Title: PE O-20:0_22:5

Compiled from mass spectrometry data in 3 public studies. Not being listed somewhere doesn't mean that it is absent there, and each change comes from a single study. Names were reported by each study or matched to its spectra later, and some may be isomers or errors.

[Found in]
- adrenal gland (Mus musculus) | 1 study
- small intestine (Mus musculus) | 1 study
- blood serum (Mus musculus) | 1 study

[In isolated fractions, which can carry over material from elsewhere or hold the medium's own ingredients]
- heart, mitochondria (Mus musculus) | 1 study